Rap-GAP domain-containing protein (RALGAPA1), Gallus gallus

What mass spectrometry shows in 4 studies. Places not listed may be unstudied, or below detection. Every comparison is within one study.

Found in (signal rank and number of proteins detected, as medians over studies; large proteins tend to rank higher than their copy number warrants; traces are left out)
- DT40 cells | rank 3300 of 6100 (1 study)
- brain | rank 3500 of 6300 (1 study)
- midbrain | rank 3700 of 5800 (1 study)

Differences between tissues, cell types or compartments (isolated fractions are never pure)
- migrasomes (collagen) vs cell body, in Gallus gallus embryo cells: 1.6-fold higher (n=3)